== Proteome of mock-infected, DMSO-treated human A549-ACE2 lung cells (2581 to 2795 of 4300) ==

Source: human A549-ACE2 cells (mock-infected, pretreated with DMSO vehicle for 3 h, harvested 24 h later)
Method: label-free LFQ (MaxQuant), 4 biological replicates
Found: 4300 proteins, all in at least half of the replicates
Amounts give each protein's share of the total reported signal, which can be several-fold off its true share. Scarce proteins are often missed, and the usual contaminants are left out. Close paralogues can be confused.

Regulator of microtubule dynamics protein 3 (RMDN3) [Q96TC7]: 24 ppm; Peroxisomal biogenesis factor 19 (PEX19) [P40855]: 24 ppm; Ribonucleoside-diphosphate reductase subunit M2 (RRM2) [P31350]: 24 ppm; Exosome complex component RRP40 (EXOSC3) [Q9NQT5]: 24 ppm; Derlin-1 (DERL1) [Q9BUN8]: 24 ppm; Rho guanine nucleotide exchange factor 2 (ARHGEF2) [Q92974]: 24 ppm; CGG triplet repeat-binding protein 1 (CGGBP1) [Q9UFW8]: 24 ppm; Pre-B-cell leukemia transcription factor-interacting protein 1 (PBXIP1) [Q96AQ6]: 24 ppm.
Ethanolamine-phosphate cytidylyltransferase (PCYT2) [Q99447]: 24 ppm; Glycogen synthase kinase-3 beta (GSK3B) [P49841]: 24 ppm; Rho GTPase-activating protein 35 (ARHGAP35) [Q9NRY4]: 24 ppm; Translin-associated protein X (TSNAX) [Q99598]: 24 ppm; NF-kappa-B essential modulator (IKBKG) [Q9Y6K9]: 24 ppm; Transformation/transcription domain-associated protein (TRRAP) [Q9Y4A5]: 24 ppm; Cystine/glutamate transporter (SLC7A11) [Q9UPY5]: 24 ppm; Acid ceramidase (ASAH1) [Q13510]: 24 ppm.
Synaptosomal-associated protein 23 (SNAP23) [O00161]: 24 ppm; Stromal cell-derived factor 2-like protein 1 (SDF2L1) [Q9HCN8]: 24 ppm; Protein bicaudal C homolog 1 (BICC1) [Q9H694]: 24 ppm; Melanotransferrin (MELTF) [P08582]: 24 ppm; Four and a half LIM domains protein 2 (FHL2) [Q14192]: 24 ppm; Pre-mRNA-splicing factor RBM22 (RBM22) [Q9NW64]: 24 ppm; SLAIN motif-containing protein 2 (SLAIN2) [Q9P270]: 24 ppm; Exosome complex component RRP46 (EXOSC5) [Q9NQT4]: 24 ppm.
Adhesion G protein-coupled receptor E5 (ADGRE5) [P48960]: 24 ppm; Golgi-resident adenosine 3',5'-bisphosphate 3'-phosphatase (BPNT2) [Q9NX62]: 24 ppm; Caspase-8 (CASP8) [Q14790]: 24 ppm; Nuclear pore complex protein Nup160 (NUP160) [Q12769]: 24 ppm; LIM domain-containing protein 1 (LIMD1) [Q9UGP4]: 24 ppm; NADH dehydrogenase [ubiquinone] 1 alpha subcomplex subunit 13 (NDUFA13) [Q9P0J0]: 24 ppm; Coiled-coil domain-containing protein 93 (CCDC93) [Q567U6]: 24 ppm; SAP30-binding protein (SAP30BP) [Q9UHR5]: 24 ppm.
Arylsulfatase L (ARSL) [P51690]: 24 ppm; Progranulin (GRN) [P28799]: 24 ppm; NADH-cytochrome b5 reductase 1 (CYB5R1) [Q9UHQ9]: 24 ppm; EKC/KEOPS complex subunit TP53RK (TP53RK) [Q96S44]: 24 ppm; Alpha-internexin (INA) [Q16352]: 24 ppm, seen in 3 of 4; Prostaglandin G/H synthase 2 (PTGS2) [P35354]: 24 ppm; Transcriptional repressor p66-alpha (GATAD2A) [Q86YP4]: 24 ppm; Ribosomal RNA-processing protein 7 homolog A (RRP7A) [Q9Y3A4]: 24 ppm.
Tetratricopeptide repeat protein 19, mitochondrial (TTC19) [Q6DKK2]: 24 ppm; Importin-8 (IPO8) [O15397]: 24 ppm; Tubulin gamma-1 chain (TUBG1/TUBG2) [P23258]: 24 ppm; Arginine and glutamate-rich protein 1 (ARGLU1) [Q9NWB6]: 24 ppm, seen in 3 of 4; Serine/arginine-rich splicing factor 4 (SRSF4) [Q08170]: 24 ppm; DNA-directed RNA polymerases I, II, and III subunit RPABC3 (POLR2H) [P52434]: 24 ppm, seen in 3 of 4; RAC-beta serine/threonine-protein kinase (AKT2) [P31751]: 24 ppm; Golgi integral membrane protein 4 (GOLIM4) [O00461]: 24 ppm.
RNA-binding protein 42 (RBM42) [Q9BTD8]: 23 ppm; Kinesin-like protein KIF13B (KIF13B) [Q9NQT8]: 23 ppm; Deoxycytidylate deaminase (DCTD) [P32321]: 23 ppm; Transmembrane protein 11, mitochondrial (TMEM11) [P17152]: 23 ppm; Unconventional myosin-XVB (MYO15B) [Q96JP2]: 23 ppm; Eukaryotic translation initiation factor 4 gamma 3 (EIF4G3) [O43432]: 23 ppm; Calmin (CLMN) [Q96JQ2]: 23 ppm; A-kinase anchor protein 8 (AKAP8) [O43823]: 23 ppm.
Mortality factor 4-like protein 2 (MORF4L2) [Q15014]: 23 ppm; Hyaluronan mediated motility receptor (HMMR) [O75330]: 23 ppm; 7SK snRNA methylphosphate capping enzyme (MEPCE) [Q7L2J0]: 23 ppm; Nuclear inhibitor of protein phosphatase 1 (PPP1R8) [Q12972]: 23 ppm; Osteoclast-stimulating factor 1 (OSTF1) [Q92882]: 23 ppm; Poly(A) RNA polymerase, mitochondrial (MTPAP) [Q9NVV4]: 23 ppm; Helicase MOV-10 (MOV10) [Q9HCE1]: 23 ppm; Retinaldehyde dehydrogenase 3 (ALDH1A3) [P47895]: 23 ppm.
Vinexin (SORBS3) [O60504]: 23 ppm; Replication protein A 14 kDa subunit (RPA3) [P35244]: 23 ppm; UPF0598 protein C8orf82 (C8orf82) [Q6P1X6]: 23 ppm; Methylmalonyl-CoA mutase, mitochondrial (MMUT) [P22033]: 23 ppm; Endoplasmic reticulum junction formation protein lunapark (LNPK) [Q9C0E8]: 23 ppm; LIM domain and actin-binding protein 1 (LIMA1) [Q9UHB6]: 23 ppm, seen in 3 of 4; Exocyst complex component 6 (EXOC6) [Q8TAG9]: 23 ppm; CD276 antigen (CD276) [Q5ZPR3]: 23 ppm.
Succinate-semialdehyde dehydrogenase, mitochondrial (ALDH5A1) [P51649]: 23 ppm; Phosphofurin acidic cluster sorting protein 1 (PACS1) [Q6VY07]: 23 ppm; Pogo transposable element with ZNF domain (POGZ) [Q7Z3K3]: 23 ppm; Transmembrane emp24 domain-containing protein 1 (TMED1) [Q13445]: 23 ppm, seen in 3 of 4; AT-rich interactive domain-containing protein 1A (ARID1A) [O14497]: 23 ppm; mRNA cap guanine-N(7) methyltransferase (RNMT) [O43148]: 23 ppm; E3 ubiquitin-protein ligase ZFP91 (ZFP91) [Q96JP5]: 23 ppm; F-actin-uncapping protein LRRC16A (CARMIL1) [Q5VZK9]: 23 ppm.
ADP/ATP translocase 1 (SLC25A4) [P12235]: 23 ppm; NADH dehydrogenase [ubiquinone] iron-sulfur protein 7, mitochondrial (NDUFS7) [O75251]: 23 ppm; Transmembrane 9 superfamily member 4 (TM9SF4) [Q92544]: 23 ppm; Beta-adducin (ADD2) [P35612]: 23 ppm; BRISC complex subunit Abraxas 2 (ABRAXAS2) [Q15018]: 23 ppm; DCC-interacting protein 13-alpha (APPL1) [Q9UKG1]: 23 ppm; Negative elongation factor A (NELFA) [Q9H3P2]: 23 ppm; tRNA-dihydrouridine(20) synthase [NAD(P)+]-like (DUS2) [Q9NX74]: 23 ppm.
Adenosine 3'-phospho 5'-phosphosulfate transporter 1 (SLC35B2) [Q8TB61]: 23 ppm; ADP-ribosylation factor-like protein 2-binding protein (ARL2BP) [Q9Y2Y0]: 23 ppm; AP-3 complex subunit mu-1 (AP3M1) [Q9Y2T2]: 23 ppm; Phosphorylated adapter RNA export protein (PHAX) [Q9H814]: 23 ppm; Translation initiation factor eIF2B subunit alpha (EIF2B1) [Q14232]: 23 ppm; 5-formyltetrahydrofolate cyclo-ligase (MTHFS) [P49914]: 22 ppm; Large ribosomal subunit protein mL54 (MRPL54) [Q6P161]: 22 ppm; Serine/threonine-protein kinase TBK1 (TBK1) [Q9UHD2]: 22 ppm.
Histone-lysine N-methyltransferase SETD7 (SETD7) [Q8WTS6]: 22 ppm; Peflin (PEF1) [Q9UBV8]: 22 ppm; Neuropilin-1 (NRP1) [O14786]: 22 ppm; Equilibrative nucleoside transporter 1 (SLC29A1) [Q99808]: 22 ppm; Mitochondrial import inner membrane translocase subunit Tim21 (TIMM21) [Q9BVV7]: 22 ppm; PCNA-associated factor (PCLAF) [Q15004]: 22 ppm; Protein LZIC (LZIC) [Q8WZA0]: 22 ppm; Lariat debranching enzyme (DBR1) [Q9UK59]: 22 ppm, seen in 3 of 4.
RNA-binding protein 26 (RBM26) [Q5T8P6]: 22 ppm; Developmentally-regulated GTP-binding protein 2 (DRG2) [P55039]: 22 ppm; Protein MEMO1 (MEMO1) [Q9Y316]: 22 ppm; Esterase OVCA2 (OVCA2) [Q8WZ82]: 22 ppm; Mannose-6-phosphate isomerase (MPI) [P34949]: 22 ppm; Putative peptidyl-tRNA hydrolase PTRHD1 (PTRHD1) [Q6GMV3]: 22 ppm; Inner nuclear membrane protein Man1 (LEMD3) [Q9Y2U8]: 22 ppm; COMM domain-containing protein 3 (COMMD3) [Q9UBI1]: 22 ppm.
General transcription factor 3C polypeptide 3 (GTF3C3) [Q9Y5Q9]: 22 ppm; Gamma-soluble NSF attachment protein (NAPG) [Q99747]: 22 ppm; RNA-binding protein PNO1 (PNO1) [Q9NRX1]: 22 ppm; Nuclear factor NF-kappa-B p105 subunit (NFKB1) [P19838]: 22 ppm; ATP-dependent DNA/RNA helicase DHX36 (DHX36) [Q9H2U1]: 22 ppm; Large ribosomal subunit protein bL34m (MRPL34) [Q9BQ48]: 22 ppm; RNA-binding protein 34 (RBM34) [P42696]: 22 ppm, seen in 3 of 4; WD repeat-containing protein 5 (WDR5) [P61964]: 22 ppm.
Ubiquitin-like modifier-activating enzyme 5 (UBA5) [Q9GZZ9]: 22 ppm; Protein NDRG3 (NDRG3) [Q9UGV2]: 22 ppm; Protein PRRC2A (PRRC2A) [P48634]: 22 ppm; Protein farnesyltransferase subunit beta (FNTB) [P49356]: 22 ppm; Inositol monophosphatase 2 (IMPA2) [O14732]: 22 ppm; Signal-induced proliferation-associated 1-like protein 3 (SIPA1L3) [O60292]: 22 ppm; Protein phosphatase 1B (PPM1B) [O75688]: 22 ppm; Interferon-induced protein with tetratricopeptide repeats 5 (IFIT5) [Q13325]: 22 ppm.
COMM domain-containing protein 2 (COMMD2) [Q86X83]: 22 ppm; Dedicator of cytokinesis protein 7 (DOCK7) [Q96N67]: 22 ppm; Plasminogen activator inhibitor 1 (SERPINE1) [P05121]: 22 ppm; L-2-hydroxyglutarate dehydrogenase, mitochondrial (L2HGDH) [Q9H9P8]: 22 ppm; Junctional adhesion molecule A (F11R) [Q9Y624]: 22 ppm; Large ribosomal subunit protein uL16m (MRPL16) [Q9NX20]: 22 ppm; Survival of motor neuron-related-splicing factor 30 (SMNDC1) [O75940]: 22 ppm; Nuclear cap-binding protein subunit 3 (NCBP3) [Q53F19]: 22 ppm.
Small ribosomal subunit protein mS40 (MRPS18B) [Q9Y676]: 22 ppm; U6 snRNA-associated Sm-like protein LSm3 (LSM3) [P62310]: 22 ppm, seen in 3 of 4; Elongator complex protein 3 (ELP3) [Q9H9T3]: 22 ppm; Long-chain fatty acid transport protein 4 (SLC27A4) [Q6P1M0]: 22 ppm; Alpha-galactosidase A (GLA) [P06280]: 22 ppm; N(G),N(G)-dimethylarginine dimethylaminohydrolase 1 (DDAH1) [O94760]: 22 ppm; Negative elongation factor B (NELFB) [Q8WX92]: 22 ppm; TOX high mobility group box family member 4 (TOX4) [O94842]: 22 ppm.
SNARE-associated protein Snapin (SNAPIN) [O95295]: 22 ppm; WASH complex subunit 4 (WASHC4) [Q2M389]: 22 ppm; Serine/threonine-protein phosphatase 6 regulatory ankyrin repeat subunit A (ANKRD28) [O15084]: 22 ppm; HAUS augmin-like complex subunit 6 (HAUS6) [Q7Z4H7]: 22 ppm; Brefeldin A-inhibited guanine nucleotide-exchange protein 2 (ARFGEF2) [Q9Y6D5]: 22 ppm; General transcription factor IIF subunit 1 (GTF2F1) [P35269]: 22 ppm; KIF-binding protein (KIFBP) [Q96EK5]: 22 ppm; Propionyl-CoA carboxylase beta chain, mitochondrial (PCCB) [P05166]: 22 ppm.
V-type proton ATPase subunit G 1 (ATP6V1G1) [O75348]: 22 ppm; Huntingtin-interacting protein K (HYPK) [Q9NX55]: 22 ppm; Leucine-rich repeat-containing protein 40 (LRRC40) [Q9H9A6]: 22 ppm; Ankyrin repeat and LEM domain-containing protein 2 (ANKLE2) [Q86XL3]: 22 ppm; Ubiquitin conjugation factor E4 B (UBE4B) [O95155]: 22 ppm; Very-long-chain (3R)-3-hydroxyacyl-CoA dehydratase 2 (HACD2) [Q6Y1H2]: 22 ppm; TBC1 domain family member 2A (TBC1D2) [Q9BYX2]: 22 ppm; Isochorismatase domain-containing protein 1 (ISOC1) [Q96CN7]: 21 ppm.
Protein transport protein Sec24A (SEC24A) [O95486]: 21 ppm; ADP-ribosyl cyclase/cyclic ADP-ribose hydrolase 1 (CD38) [P28907]: 21 ppm; Low-density lipoprotein receptor (LDLR) [P01130]: 21 ppm; Small COPII coat GTPase SAR1B (SAR1B) [Q9Y6B6]: 21 ppm; Nuclear factor 1 C-type (NFIC) [P08651]: 21 ppm; Sorting nexin-27 (SNX27) [Q96L92]: 21 ppm; ATP-dependent RNA helicase DDX50 (DDX50) [Q9BQ39]: 21 ppm; Isoamyl acetate-hydrolyzing esterase 1 homolog (IAH1) [Q2TAA2]: 21 ppm, seen in 3 of 4.
Protein bicaudal D homolog 2 (BICD2) [Q8TD16]: 21 ppm; Serine/arginine-rich splicing factor 10 (SRSF10) [O75494]: 21 ppm; Proton-coupled zinc antiporter SLC30A1 (SLC30A1) [Q9Y6M5]: 21 ppm; E3 ubiquitin-protein ligase UBR5 (UBR5) [O95071]: 21 ppm; AMP deaminase 2 (AMPD2) [Q01433]: 21 ppm; V-type proton ATPase subunit D (ATP6V1D) [Q9Y5K8]: 21 ppm; Targeting protein for Xklp2 (TPX2) [Q9ULW0]: 21 ppm; Protein misato homolog 1 (MSTO1) [Q9BUK6]: 21 ppm.
Serine/threonine-protein kinase MARK2 (MARK2) [Q7KZI7]: 21 ppm; Syntaxin-12 (STX12) [Q86Y82]: 21 ppm; Ubiquilin-4 (UBQLN4) [Q9NRR5]: 21 ppm; Nuclear valosin-containing protein-like (NVL) [O15381]: 21 ppm; Cytokine-like nuclear factor N-PAC (GLYR1) [Q49A26]: 21 ppm; C-X-C motif chemokine 5 (CXCL5) [P42830]: 21 ppm, seen in 3 of 4; Nucleoporin NUP188 (NUP188) [Q5SRE5]: 21 ppm; Astrocytic phosphoprotein PEA-15 (PEA15) [Q15121]: 21 ppm.
Large ribosomal subunit protein uL4m (MRPL4) [Q9BYD3]: 21 ppm; Rho guanine nucleotide exchange factor 18 (ARHGEF18) [Q6ZSZ5]: 21 ppm; Mini-chromosome maintenance complex-binding protein (MCMBP) [Q9BTE3]: 21 ppm; GTPase Era, mitochondrial (ERAL1) [O75616]: 21 ppm; Mothers against decapentaplegic homolog 3 (SMAD3) [P84022]: 21 ppm; Segment polarity protein dishevelled homolog DVL-2 (DVL2) [O14641]: 21 ppm; SLIT-ROBO Rho GTPase-activating protein 1 (SRGAP1) [Q7Z6B7]: 21 ppm; Small ribosomal subunit protein uS5m (MRPS5) [P82675]: 21 ppm.
Dihydroorotate dehydrogenase (quinone), mitochondrial (DHODH) [Q02127]: 21 ppm; RNA-binding protein with multiple splicing (RBPMS) [Q93062]: 21 ppm; ATP-binding cassette sub-family C member 4 (ABCC4) [O15439]: 21 ppm; Negative elongation factor E (NELFE) [P18615]: 21 ppm; RNA ligase 1 (RLIG1) [Q8N999]: 21 ppm, seen in 3 of 4; E3 ubiquitin-protein ligase XIAP (XIAP) [P98170]: 21 ppm; Vesicle transport protein SEC20 (BNIP1) [Q12981]: 21 ppm, seen in 3 of 4; TATA element modulatory factor (TMF1) [P82094]: 21 ppm.
Ubiquitin-like protein 4A (UBL4A) [P11441]: 21 ppm; Cyclin-dependent kinase 2 (CDK2) [P24941]: 21 ppm; PDZ domain-containing protein 8 (PDZD8) [Q8NEN9]: 21 ppm; Protein SCO2 homolog, mitochondrial (SCO2) [O43819]: 21 ppm; Superkiller complex protein 2 (SKIC2) [Q15477]: 20 ppm; Heterogeneous nuclear ribonucleoprotein L-like (HNRNPLL) [Q8WVV9]: 20 ppm; E3 ubiquitin-protein ligase ZNF598 (ZNF598) [Q86UK7]: 20 ppm; Intersectin-1 (ITSN1) [Q15811]: 20 ppm.
UDP-N-acetylhexosamine pyrophosphorylase-like protein 1 (UAP1L1) [Q3KQV9]: 20 ppm; ATP-dependent RNA helicase SUPV3L1, mitochondrial (SUPV3L1) [Q8IYB8]: 20 ppm; Secretory carrier-associated membrane protein 1 (SCAMP1) [O15126]: 20 ppm; Target of Myb1 membrane trafficking protein (TOM1) [O60784]: 20 ppm; Cytochrome c oxidase subunit 7A2-like, mitochondrial (COX7A2L) [O14548]: 20 ppm; Xylosyltransferase 1 (XYLT1) [Q86Y38]: 20 ppm, seen in 2 of 4; Oxysterol-binding protein-related protein 9 (OSBPL9) [Q96SU4]: 20 ppm.